Title: bola2.L – BolA family member 2 L homeolog in Xenopus laevis

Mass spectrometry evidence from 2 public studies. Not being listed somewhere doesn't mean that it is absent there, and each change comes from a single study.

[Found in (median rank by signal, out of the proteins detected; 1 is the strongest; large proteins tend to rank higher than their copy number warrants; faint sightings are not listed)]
- oocytes [#340 of 5100 (1 study)]
- animal cap blastomeres [#470 of 740 (1 study)]

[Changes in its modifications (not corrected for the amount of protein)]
- S6 phosphorylation (Q6GN90): Gwl depletion vs control antibody, at germinal vesicle breakdown [progesterone-matured Xenopus laevis oocytes injected with HA-TRIM21 mRNA]: 8.9× lower (n=5)
- S6 phosphorylation (Q6GN90): Gwl depletion vs control antibody, 4 h after germinal vesicle breakdown [progesterone-matured Xenopus laevis oocytes injected with HA-TRIM21 mRNA]: 22× lower (n=5)